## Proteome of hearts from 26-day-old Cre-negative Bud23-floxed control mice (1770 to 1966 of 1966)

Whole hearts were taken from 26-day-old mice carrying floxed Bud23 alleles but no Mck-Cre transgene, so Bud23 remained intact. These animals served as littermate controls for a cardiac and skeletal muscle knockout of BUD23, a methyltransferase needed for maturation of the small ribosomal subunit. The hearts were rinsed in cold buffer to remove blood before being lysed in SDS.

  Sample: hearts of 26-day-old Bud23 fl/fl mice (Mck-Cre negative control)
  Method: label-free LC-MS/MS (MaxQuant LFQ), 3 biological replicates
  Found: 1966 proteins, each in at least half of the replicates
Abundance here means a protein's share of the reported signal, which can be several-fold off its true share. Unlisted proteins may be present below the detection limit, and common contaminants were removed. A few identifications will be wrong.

gene,name,abundance (ppm)
Dcun1d2,DCN1-like protein 2,5.5
Impdh2,Inosine-5'-monophosphate dehydrogenase 2,5.5
Pspc1,Paraspeckle component 1,5.5
Lgmn,Legumain,5.5
Lnpk,Endoplasmic reticulum junction formation protein lunapark,5.5
Dctn3,Dynactin subunit 3,5.5
Oma1,"Metalloendopeptidase OMA1, mitochondrial",5.4
Gpx7,Glutathione peroxidase 7,5.4
Tmod3,Tropomodulin-3,5.4
Itga5,Integrin alpha-5,5.4
Dsc2,Desmocollin-2,5.4
Poldip2,Polymerase delta-interacting protein 2,5.4
Actl6a,Actin-like protein 6A,5.3
Epb41l2,Band 4.1-like protein 2,5.3
Ctps1,CTP synthase 1,5.3
Ncln,BOS complex subunit NCLN,5.3
Rps21,Small ribosomal subunit protein eS21,5.3
Aga,N(4)-(beta-N-acetylglucosaminyl)-L-asparaginase,5.2
Plxnb2,Plexin-B2,5.2
Erlin2/Erlin1,Erlin-2,5.2
Czib,CXXC motif containing zinc binding protein,5.2
Pak2,Serine/threonine-protein kinase PAK 2,5.1
Akr1e2,"1,5-anhydro-D-fructose reductase",5.1
Eea1,Early endosome antigen 1,5.1
Atp2b1,Plasma membrane calcium-transporting ATPase 1,5.1
Manf,Mesencephalic astrocyte-derived neurotrophic factor,5.1
Cyrib,CYFIP-related Rac1 interactor B,5.1
Pdlim7,PDZ and LIM domain protein 7,5.1
Aarsd1,Alanyl-tRNA editing protein Aarsd1,5
Smc1a,Structural maintenance of chromosomes protein 1A,5
Magohb/Magoh,Protein mago nashi homolog 2,5
Mrps25,Small ribosomal subunit protein mS25,5
Isca1,"Iron-sulfur cluster assembly 1 homolog, mitochondrial",5
Ewsr1,RNA-binding protein EWS,5
Emc2,ER membrane protein complex subunit 2,5
Ctsa,Lysosomal protective protein,5
Hebp1,Heme-binding protein 1,5
Nhlrc2,NHL repeat-containing protein 2,4.9
Chmp4b,Charged multivesicular body protein 4b,4.9
Pon1,Serum paraoxonase/arylesterase 1,4.9
Nagk,N-acetyl-D-glucosamine kinase,4.9
Mrpl55,Large ribosomal subunit protein mL55,4.9
Ufc1,Ubiquitin-fold modifier-conjugating enzyme 1,4.9
Mrpl20,Large ribosomal subunit protein bL20m,4.9
Gfus,GDP-L-fucose synthase,4.9
Cltb,Clathrin light chain B,4.8
Srprb,Signal recognition particle receptor subunit beta,4.8
Ddx6,Probable ATP-dependent RNA helicase DDX6,4.8
Plcd1,"1-phosphatidylinositol 4,5-bisphosphate phosphodiesterase delta-1",4.8
Sirt2,NAD-dependent protein deacetylase sirtuin-2,4.8
Bub3,Mitotic checkpoint protein BUB3,4.8
Pdap1,28 kDa heat- and acid-stable phosphoprotein,4.8
Tiprl,TIP41-like protein,4.8
Cox15,Heme A synthase COX15,4.8
Lrrc10,Leucine-rich repeat-containing protein 10,4.7
Hpcal1/Hpca,Hippocalcin-like protein 1,4.7
Tsg101,Tumor susceptibility gene 101 protein,4.7
Sfxn3,Sideroflexin-3,4.7
Camk1/Camk1d,Calcium/calmodulin-dependent protein kinase type 1,4.7
Pitpnb,Phosphatidylinositol transfer protein beta isoform,4.7
Mterf2,"Transcription termination factor 2, mitochondrial",4.7
Samhd1,Deoxynucleoside triphosphate triphosphohydrolase SAMHD1,4.7
Rer1,Protein RER1,4.6
Pnpo,Pyridoxine-5'-phosphate oxidase,4.6
Lbr,Delta(14)-sterol reductase LBR,4.6
Vps13c,Intermembrane lipid transfer protein VPS13C,4.6
Ap1m1,AP-1 complex subunit mu-1,4.6
FAM120A,Constitutive coactivator of PPAR-gamma-like protein 1,4.5
Gar1,H/ACA ribonucleoprotein complex subunit 1,4.5
Csde1,Cold shock domain-containing protein E1,4.5
Ndrg1,Protein NDRG1,4.5
Pcyt1a,Choline-phosphate cytidylyltransferase A,4.5
Appl1,DCC-interacting protein 13-alpha,4.5
Ndufaf6,"NADH dehydrogenase (ubiquinone) complex I, assembly factor 6",4.5
Eif2b5,Translation initiation factor eIF2B subunit epsilon,4.5
Ankrd1,Ankyrin repeat domain-containing protein 1,4.5
Snrnp70,U1 small nuclear ribonucleoprotein 70 kDa,4.5
Rars2,"Probable arginine--tRNA ligase, mitochondrial",4.4
Flad1,FAD synthase,4.4
Rab3a,Ras-related protein Rab-3A,4.4
Pals2,Protein PALS2,4.4
Nme3,Nucleoside diphosphate kinase 3,4.4
Kpna6/Kpna1,Importin subunit alpha-7,4.3
Csrp2,Cysteine and glycine-rich protein 2,4.3
Ddx21,Nucleolar RNA helicase 2,4.2
Dcps,m7GpppX diphosphatase,4.2
Aprt,Adenine phosphoribosyltransferase,4.2
Pmm2/Pmm1,Phosphomannomutase 2,4.2
Epn1,Epsin-1,4.2
Psmd9,26S proteasome non-ATPase regulatory subunit 9,4.2
Gucy1b1,Guanylate cyclase soluble subunit beta-1,4.2
Naa25,"N-alpha-acetyltransferase 25, NatB auxiliary subunit",4.1
Stx7,Syntaxin-7,4.1
Nudt3/Nudt11/Nudt10/…,Diphosphoinositol polyphosphate phosphohydrolase 1,4.1
P4ha1,Prolyl 4-hydroxylase subunit alpha-1,4.1
Serpina1e,Alpha-1-antitrypsin 1-5,4.1
Acbd3,Golgi resident protein GCP60,4.1
Lsm4,U6 snRNA-associated Sm-like protein LSm4,4.1
Naa10/Naa11,N-alpha-acetyltransferase 10,4.1
Esam,Endothelial cell-selective adhesion molecule,4
Sars2,"Serine--tRNA ligase, mitochondrial",4
Bola3,BolA-like protein 3,4
Fitm2,Acyl-coenzyme A diphosphatase FITM2,4
Mapt,Microtubule-associated protein tau,4
Cobll1,Cordon-bleu protein-like 1,4
Xirp2,Xin actin-binding repeat-containing protein 2,4
Gstt1,Glutathione S-transferase theta-1,4
Lgals3,Galectin-3,3.9
Nes,Nestin,3.9
Letmd1,LETM1 domain-containing protein 1,3.8
Fgf1,Fibroblast growth factor 1,3.8
Pex19,Peroxisomal biogenesis factor 19,3.8
Pfn2,Profilin-2,3.8
Ggct,Gamma-glutamylcyclotransferase,3.8
Galk1,Galactokinase,3.8
Ncstn,Nicastrin,3.8
Mfn2,Mitofusin-2,3.8
Sf3b1,Splicing factor 3B subunit 1,3.7
Mob4,MOB-like protein phocein,3.7
Tesc,Calcineurin B homologous protein 3,3.7
Pon2,Serum paraoxonase/arylesterase 2,3.7
Ergic1,Endoplasmic reticulum-Golgi intermediate compartment protein 1,3.6
Ptrh2,"Peptidyl-tRNA hydrolase 2, mitochondrial",3.6
Srp54,Signal recognition particle subunit SRP54,3.6
Hsdl1,Inactive hydroxysteroid dehydrogenase-like protein 1,3.6
Hnrnpul1,Heterogeneous nuclear ribonucleoprotein U-like protein 1,3.5
Ppp1r12a,Protein phosphatase 1 regulatory subunit 12A,3.4
Snrpa1,U2 small nuclear ribonucleoprotein A',3.4
Dhrs7b,Dehydrogenase/reductase SDR family member 7B,3.4
Card19,Caspase recruitment domain-containing protein 19,3.4
Ndufaf7,"Protein arginine methyltransferase NDUFAF7, mitochondrial",3.3
Mfge8,Lactadherin,3.3
Bri3bp,BRI3-binding protein,3.3
Slc25a51,Mitochondrial nicotinamide adenine dinucleotide transporter SLC25A51,3.2
Tbcb,Tubulin-folding cofactor B,3.2
Scamp3,Secretory carrier-associated membrane protein 3,3.2
Tars2,"Threonine--tRNA ligase, mitochondrial",3.2
Lgals9,Galectin-9,3.2
Mrps11,Small ribosomal subunit protein uS11m,3.2
Diablo,Diablo IAP-binding mitochondrial protein,3.1
Chchd6,MICOS complex subunit Mic25,3.1
Sf3a3,Splicing factor 3A subunit 3,3
Rbm25,RNA-binding protein 25,3
Isyna1,Inositol-3-phosphate synthase 1,3
Rragc/Rragd,Ras-related GTP-binding protein C,3
Steap4,Metalloreductase STEAP4,3
Lamtor2,Ragulator complex protein LAMTOR2,2.9
Snx1,Sorting nexin-1,2.9
Irgm1,Immunity-related GTPase family M protein 1,2.9
Hspbp1,Hsp70-binding protein 1,2.9
Scamp1,Secretory carrier-associated membrane protein 1,2.9
RtcA,RNA 3'-terminal phosphate cyclase,2.8
Xdh,Xanthine dehydrogenase/oxidase,2.8
Naprt,Nicotinate phosphoribosyltransferase,2.8
Dnajb6,DnaJ homolog subfamily B member 6,2.8
Atp6v0a1,V-type proton ATPase 116 kDa subunit a 1,2.8
Rcsd1,CapZ-interacting protein,2.8
Ccar1,Cell division cycle and apoptosis regulator protein 1,2.8
Gstm7,Glutathione S-transferase Mu 7,2.8
Fam98b,Protein FAM98B,2.7
Fkbp8,Peptidyl-prolyl cis-trans isomerase FKBP8,2.7
Atxn10,Ataxin-10,2.7
Smc3,Structural maintenance of chromosomes protein 3,2.6
Pdxk,Pyridoxal kinase,2.6
Bnip1,Vesicle transport protein SEC20,2.6
Arpp19,cAMP-regulated phosphoprotein 19,2.6
Hbb-bh1/Hbb-bh0,Hemoglobin subunit beta-H1,2.6
Tmem30a,Cell cycle control protein 50A,2.5
Arl2,ADP-ribosylation factor-like protein 2,2.5
Rbm8a,RNA-binding protein 8A,2.5
Ddx39a,ATP-dependent RNA helicase DDX39A,2.5
Cdv3,Protein CDV3,2.4
Ufsp2,Ufm1-specific protease 2,2.4
Lemd2,LEM domain-containing protein 2,2.3
Srsf6,Serine/arginine-rich splicing factor 6,2.3
Stard10,START domain-containing protein 10,2.3
Pnpla8,Calcium-independent phospholipase A2-gamma,2.3
Yif1b,Protein YIF1B,2.3
Ube4a,Ubiquitin conjugation factor E4 A,2.3
Timm10b,Mitochondrial import inner membrane translocase subunit Tim10 B,2.2
H2aj/H2ac12/H2ac15/…,Histone H2A.J,2.1
Inhca,Inhibitor of carbonic anhydrase,2.1
Tmem160,Transmembrane protein 160,2.1
Ppcs,Phosphopantothenate--cysteine ligase,2.1
Klc2,Kinesin light chain 2,2
Dcaf8,DDB1- and CUL4-associated factor 8,1.9
Mars2,"Methionine--tRNA ligase, mitochondrial",1.8
Ankfy1,Rabankyrin-5,1.8
Mbl2,Mannose-binding protein C,1.7
Atp6v1c1,V-type proton ATPase subunit C 1,1.7
Dpm1,Dolichol-phosphate mannosyltransferase subunit 1,1.7
Pptc7,Protein phosphatase PTC7 homolog,1.6
Pcna,Proliferating cell nuclear antigen,1.6
Cyp20a1,Cytochrome P450 20A1,1.6
Stx8,Syntaxin-8,1.6
Fnta,Protein farnesyltransferase/geranylgeranyltransferase type-1 subunit alpha,1.6
Sf3b3,Splicing factor 3B subunit 3,1.5